**Proteome of human A375 melanoma cells after six days in riboflavin-deficient medium (1 to 177 of 889)**

A375 melanoma cells, a line with wild-type p53, were cultured for 144 hours in DMEM with dialysed serum that either lacked riboflavin or contained 1 µM riboflavin. Riboflavin is the precursor of FMN and FAD, which many oxidoreductases need, including respiratory complexes I and II and the ferroptosis suppressor FSP1 (AIFM2).

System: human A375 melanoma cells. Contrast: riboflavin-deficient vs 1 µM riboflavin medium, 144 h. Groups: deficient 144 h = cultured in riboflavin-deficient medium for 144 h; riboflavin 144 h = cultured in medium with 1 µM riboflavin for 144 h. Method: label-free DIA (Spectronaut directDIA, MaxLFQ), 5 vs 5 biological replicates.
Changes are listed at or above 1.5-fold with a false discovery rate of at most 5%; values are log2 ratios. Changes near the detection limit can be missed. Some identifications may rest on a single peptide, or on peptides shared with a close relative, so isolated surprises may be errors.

Of 7837 proteins compared, 313 were higher and 576 lower in “deficient 144 h” than in “riboflavin 144 h”.

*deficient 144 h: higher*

| symbol | description | log2 fold change | replicates agreeing |
| --- | --- | --- | --- |
| HMOX1 | Heme oxygenase 1 | +4.4 | 5/5 |
| ENC1 | Ectoderm-neural cortex protein 1 | +2.7 | 5/5 |
| SPANXD/SPANXC | Sperm protein associated with the nucleus on the X chromosome D | +2.7 | 5/5 |
| NR4A1 | Nuclear receptor subfamily 4immunitygroup A member 1 | +2.2 | 5/5 |
| APC2 | Adenomatous polyposis coli protein 2 | +2.2 | 3/3 |
| CDKN1A | Cyclin-dependent kinase inhibitor 1 | +2.2 | 5/5 |
| PHLDA3 | Pleckstrin homology-like domain family A member 3 | +2.1 | 5/5 |
| SRSF8 | Serine/arginine-rich splicing factor 8 | +2.1 | 5/5 |
| AKR1C1 | Aldo-keto reductase family 1 member C1 | +2.1 | 5/5 |
| AKR1C3 | Aldo-keto reductase family 1 member C3 | +1.9 | 5/5 |
| IL24 | Interleukin-24 | +1.9 | 5/5 |
| AKR1C2 | Aldo-keto reductase family 1 member C2 | +1.9 | 5/5 |
| IL1A | Interleukin-1 alpha | +1.8 | 5/5 |
| GLRX2 | Glutaredoxin-2, mitochondrial | +1.8 | 5/5 |
| TMBIM6 | Bax inhibitor 1 | +1.7 | 5/5 |
| MAGEB2 | Melanoma-associated antigen B2 | +1.7 | 5/5 |
| SPANXB1 | Sperm protein associated with the nucleus on the X chromosome B1 | +1.7 | 5/5 |
| RIOK3 | Serine/threonine-protein kinase RIO3 | +1.7 | 5/5 |
| ABHD4 | (Lyso)-N-acylphosphatidylethanolamine lipase | +1.7 | 5/5 |
| ABCC3 | ATP-binding cassette sub-family C member 3 | +1.7 | 5/5 |
| TXNRD1 | Thioredoxin reductase 1, cytoplasmic | +1.7 | 5/5 |
| FAS | Tumor necrosis factor receptor superfamily member 6 | +1.7 | 5/5 |
| GPC1 | Glypican-1 | +1.6 | 5/5 |
| GPAT3 | Glycerol-3-phosphate acyltransferase 3 | +1.6 | 5/5 |
| KYNU | Kynureninase | +1.6 | 5/5 |
| RRM2B | Ribonucleoside-diphosphate reductase subunit M2 B | +1.5 | 5/5 |
| ETFRF1 | Electron transfer flavoprotein regulatory factor 1 | +1.5 | 5/5 |
| S100P | Protein S100-P | +1.4 | 5/5 |
| CCNDBP1 | Cyclin-D1-binding protein 1 | +1.4 | 5/5 |
| KRT8 | Keratin, type II cytoskeletal 8 | +1.4 | 5/5 |
| SRXN1 | Sulfiredoxin-1 | +1.4 | 5/5 |
| TIMP1 | Metalloproteinase inhibitor 1 | +1.4 | 5/5 |
| H2BC12L | Histone H2B type F-S | +1.4 | 5/5 |
| SLC25A38 | Mitochondrial glycine transporter | +1.4 | 5/5 |
| ALDOC | Fructose-bisphosphate aldolase C | +1.4 | 5/5 |
| PDK1 | [Pyruvate dehydrogenase (acetyl-transferring)] kinase isozyme 1, mitochondrial | +1.4 | 5/5 |
| PIGX | GPI alpha-1,4-mannosyltransferase I, stabilizing subunit | +1.3 | 5/5 |
| CENPE | Centromere-associated protein E | +1.3 | 2/2 |
| CD70 | CD70 antigen | +1.3 | 5/5 |
| EXD2 | Exonuclease 3'-5' domain-containing protein 2 | +1.3 | 5/5 |
| S100A2 | Protein S100-A2 | +1.3 | 5/5 |
| NDRG1 | Protein NDRG1 | +1.3 | 5/5 |
| IMUP | Immortalization up-regulated protein | +1.3 | 4/4 |
| SORBS2 | Sorbin and SH3 domain-containing protein 2 | +1.3 | 5/5 |
| GHITM | Growth hormone-inducible transmembrane protein | +1.3 | 5/5 |
| SQSTM1 | Sequestosome-1 | +1.3 | 5/5 |
| TFRC | Transferrin receptor protein 1 | +1.3 | 5/5 |
| TRIM16 | Tripartite motif-containing protein 16 | +1.3 | 5/5 |
| MACROH2A1 | Core histone macro-H2A.1 | +1.3 | 5/5 |
| GCLM | Glutamate--cysteine ligase regulatory subunit | +1.3 | 5/5 |
| ABHD5 | 1-acylglycerol-3-phosphate O-acyltransferase ABHD5 | +1.3 | 5/5 |
| CBX1 | Chromobox protein homolog 1 | +1.2 | 5/5 |
| REXO4 | RNA exonuclease 4 | +1.2 | 5/5 |
| GRAMD1B | Protein Aster-B | +1.2 | 5/5 |
| DDB2 | DNA damage-binding protein 2 | +1.2 | 5/5 |
| SLC48A1 | Heme transporter HRG1 | +1.2 | 5/5 |
| MISP | Mitotic interactor and substrate of PLK1 | +1.2 | 5/5 |
| CPEB4 | Cytoplasmic polyadenylation element-binding protein 4 | +1.2 | 5/5 |
| HVCN1 | Voltage-gated hydrogen channel 1 | +1.2 | 5/5 |

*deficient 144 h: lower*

| gene name | name | log2 fold change | replicates agreeing |
| --- | --- | --- | --- |
| NDUFA7 | NADH dehydrogenase [ubiquinone] 1 alpha subcomplex subunit 7 | -3.7 | 5/5 |
| SCD | Stearoyl-CoA desaturase | -3.3 | 5/5 |
| NQO1 | NAD(P)H dehydrogenase [quinone] 1 | -3.3 | 5/5 |
| PNPO | Pyridoxine-5'-phosphate oxidase | -3.2 | 5/5 |
| DUS3L | tRNA-dihydrouridine(47) synthase [NAD(P)(+)]-like | -3.1 | 5/5 |
| PPAT | Amidophosphoribosyltransferase | -3.0 | 5/5 |
| NDUFA12 | NADH dehydrogenase [ubiquinone] 1 alpha subcomplex subunit 12 | -2.9 | 5/5 |
| DPYD | Dihydropyrimidine dehydrogenase [NADP(+)] | -2.8 | 4/4 |
| DLD | Dihydrolipoyl dehydrogenase, mitochondrial | -2.8 | 5/5 |
| GARIN5B | Golgi-associated RAB2 interactor protein 5B | -2.8 | 2/2 |
| NDUFS4 | NADH dehydrogenase [ubiquinone] iron-sulfur protein 4, mitochondrial | -2.7 | 5/5 |
| SDHB | Succinate dehydrogenase [ubiquinone] iron-sulfur subunit, mitochondrial | -2.6 | 5/5 |
| NDOR1 | NADPH-dependent diflavin oxidoreductase 1 | -2.5 | 2/2 |
| NDUFA2 | NADH dehydrogenase [ubiquinone] 1 alpha subcomplex subunit 2 | -2.5 | 4/4 |
| MICAL3 | [F-actin]-monooxygenase MICAL3 | -2.5 | 5/5 |
| NDUFA6 | NADH dehydrogenase [ubiquinone] 1 alpha subcomplex subunit 6 | -2.5 | 5/5 |
| NDUFS1 | NADH-ubiquinone oxidoreductase 75 kDa subunit, mitochondrial | -2.5 | 5/5 |
| NDUFS6 | NADH dehydrogenase [ubiquinone] iron-sulfur protein 6, mitochondrial | -2.4 | 5/5 |
| MICAL1 | [F-actin]-monooxygenase MICAL1 | -2.4 | 3/3 |
| POLD1 | DNA polymerase delta catalytic subunit | -2.4 | 5/5 |
| NUSAP1 | Nucleolar and spindle-associated protein 1 | -2.3 | 2/2 |
| KDM1B | Lysine-specific histone demethylase 2 | -2.3 | 2/2 |
| DUS2 | tRNA-dihydrouridine(20) synthase [NAD(P)+]-like | -2.3 | 5/5 |
| POLD3 | DNA polymerase delta subunit 3 | -2.2 | 5/5 |
| MEOX2 | Homeobox protein MOX-2 | -2.2 | 5/5 |
| CCNB1 | G2/mitotic-specific cyclin-B1 | -2.2 | 4/4 |
| SDHA | Succinate dehydrogenase [ubiquinone] flavoprotein subunit, mitochondrial | -2.2 | 5/5 |
| SLC38A2 | Sodium-coupled neutral amino acid symporter 2 | -2.2 | 5/5 |
| PPOX | Protoporphyrinogen oxidase | -2.1 | 5/5 |
| CIAO3 | Cytosolic iron-sulfur assembly component 3 | -2.1 | 5/5 |
| TXNIP | Thioredoxin-interacting protein | -2.1 | 5/5 |
| NDC80 | Kinetochore protein NDC80 homolog | -2.1 | 2/2 |
| STARD4 | StAR-related lipid transfer protein 4 | -2.1 | 3/3 |
| ELP3 | Elongator complex protein 3 | -2.1 | 5/5 |
| POLE | DNA polymerase epsilon catalytic subunit A | -2.1 | 2/2 |
| POLD2 | DNA polymerase delta subunit 2 | -2.0 | 5/5 |
| EYA1 | Protein phosphatase EYA1 | -2.0 | 5/5 |
| SOD3 | Extracellular superoxide dismutase [Cu-Zn] | -2.0 | 2/2 |
| SERPINA3 | Alpha-1-antichymotrypsin | -2.0 | 5/5 |
| PRRX1 | Paired mesoderm homeobox protein 1 | -2.0 | 5/5 |
| NDUFV1 | NADH dehydrogenase [ubiquinone] flavoprotein 1, mitochondrial | -2.0 | 5/5 |
| AURKB | Aurora kinase B | -2.0 | 5/5 |
| PCLAF | PCNA-associated factor | -2.0 | 4/4 |
| FAR1 | Fatty acyl-CoA reductase 1 | -1.9 | 5/5 |
| NID1 | Nidogen-1 | -1.9 | 4/4 |
| RNF168 | E3 ubiquitin-protein ligase RNF168 | -1.9 | 3/3 |
| TPX2 | Targeting protein for Xklp2 | -1.9 | 5/5 |
| CHEK1 | Serine/threonine-protein kinase Chk1 | -1.9 | 5/5 |
| MAK16 | Protein MAK16 homolog | -1.8 | 5/5 |
| CEP55 | Centrosomal protein of 55 kDa | -1.8 | 4/4 |
| CEMIP | Cell migration-inducing and hyaluronan-binding protein | -1.8 | 5/5 |
| ACO1 | Cytoplasmic aconitate hydratase | -1.8 | 5/5 |
| DDR2 | Discoidin domain-containing receptor 2 | -1.8 | 5/5 |
| PCYOX1 | Prenylcysteine oxidase 1 | -1.7 | 5/5 |
| PRSS33 | Serine protease 33 | -1.7 | 2/2 |
| CISD3 | CDGSH iron-sulfur domain-containing protein 3, mitochondrial | -1.7 | 2/2 |
| HOXB9 | Homeobox protein Hox-B9 | -1.7 | 5/5 |
| KNSTRN | Small kinetochore-associated protein | -1.7 | 5/5 |
| BNC2 | Zinc finger protein basonuclin-2 | -1.7 | 2/2 |

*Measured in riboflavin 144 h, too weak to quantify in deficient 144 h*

| gene | description | replicates detected |
| --- | --- | --- |
| SERPINB11 | Serpin B11 | 5/5 |
| AIFM2 | Ferroptosis suppressor protein 1 | 5/5 |
| NTHL1 | Endonuclease III-like protein 1 | 5/5 |
| CDT1 | DNA replication factor Cdt1 | 5/5 |
| POLD4 | DNA polymerase delta subunit 4 | 5/5 |
| PLK1 | Serine/threonine-protein kinase PLK1 | 5/5 |
| B3GNT7 | UDP-GlcNAc:betaGal beta-1,3-N-acetylglucosaminyltransferase 7 | 5/5 |
| PYROXD1 | Pyridine nucleotide-disulfide oxidoreductase domain-containing protein 1 | 5/5 |
| SQOR | Sulfide:quinone oxidoreductase, mitochondrial | 5/5 |
| COA5 | Cytochrome c oxidase assembly factor 5 | 4/5 |
| PDE4B | 3',5'-cyclic-AMP phosphodiesterase 4B | 4/5 |
| SEPTIN3 | Neuronal-specific septin-3 | 4/5 |
| FAM83D | Protein FAM83D | 5/5 |
| AFAP1L1 | Actin filament-associated protein 1-like 1 | 4/5 |
| HMMR | Hyaluronan mediated motility receptor | 5/5 |
| RNF187 | E3 ubiquitin-protein ligase RNF187 | 4/5 |
| PRR11 | Proline-rich protein 11 | 4/5 |
| MAOA | Amine oxidase [flavin-containing] A | 4/5 |
| CDC25C | M-phase inducer phosphatase 3 | 5/5 |
| PHF19 | PHD finger protein 19 | 4/5 |
| FXYD3 | FXYD domain-containing ion transport regulator 3 | 5/5 |
| HMCN1 | Hemicentin-1 | 5/5 |
| MUTYH | Adenine DNA glycosylase | 5/5 |
| KIF20B | Kinesin-like protein KIF20B | 5/5 |
| RBPMS2 | RNA-binding protein with multiple splicing 2 | 5/5 |
| BGN | Biglycan | 4/5 |
| PDZD2 | PDZ domain-containing protein 2 | 5/5 |
| SNRPB | Small nuclear ribonucleoprotein-associated proteins B and B' | 4/5 |
| PSRC1 | Proline/serine-rich coiled-coil protein 1 | 5/5 |
| RECQL4 | ATP-dependent DNA helicase Q4 | 5/5 |
| CNTNAP3 | Contactin-associated protein-like 3 | 4/5 |
| ECT2 | Protein ECT2 | 5/5 |
| DUS4L | tRNA-dihydrouridine(20a/20b) synthase [NAD(P)+]-like | 4/5 |
| ELK3 | ETS domain-containing protein Elk-3 | 4/5 |
| MID1IP1 | Mid1-interacting protein 1 | 4/5 |
| ARHGAP11A | Rho GTPase-activating protein 11A | 5/5 |
| SQLE | Squalene monooxygenase | 4/5 |
| KIF20A | Kinesin-like protein KIF20A | 5/5 |
| CEP135 | Centrosomal protein of 135 kDa | 4/5 |
| CLSPN | Claspin | 4/5 |
| OIP5 | Protein Mis18-beta | 5/5 |
| CTNNAL1 | Alpha-catulin | 5/5 |
| TNFAIP8L1 | Tumor necrosis factor alpha-induced protein 8-like protein 1 | 4/5 |
| FANCG | Fanconi anemia group G protein | 4/5 |
| KAZN | Kazrin | 4/5 |
| EXO1 | Exonuclease 1 | 5/5 |
| GJC1 | Gap junction gamma-1 protein | 4/5 |
| CENPO | Centromere protein O | 4/5 |
| PBX1 | Pre-B-cell leukemia transcription factor 1 | 5/5 |
| CCNA2 | Cyclin-A2 | 5/5 |
| TNFRSF21 | Tumor necrosis factor receptor superfamily member 21 | 4/5 |
| CELSR3 | Cadherin EGF LAG seven-pass G-type receptor 3 | 4/5 |
| DDX11 | ATP-dependent DNA helicase DDX11 | 4/5 |
| PALB2 | Partner and localizer of BRCA2 | 4/5 |
| MDM4 | Protein Mdm4 | 4/5 |
| ENKD1 | Enkurin domain-containing protein 1 | 4/5 |
| CENPX | Centromere protein X | 4/5 |
| SP4 | Transcription factor Sp4 | 4/5 |
| TCEAL5 | Transcription elongation factor A protein-like 5 | 4/5 |

Flavoproteins and flavin-containing complexes fall strongly, among them NDUFA7, NQO1, PNPO, DLD, SDHA/SDHB and NDOR1, while FSP1 (AIFM2) and PYROXD1 were not detected in deficient cells. p53 targets rise (CDKN1A, PHLDA3, RRM2B, FAS, AEN) alongside NRF2 targets (HMOX1, AKR1C1–3, TXNRD1). Cell-cycle proteins such as CCNB1, PLK1, CDT1 and NUSAP1 decrease, which points to slower proliferation.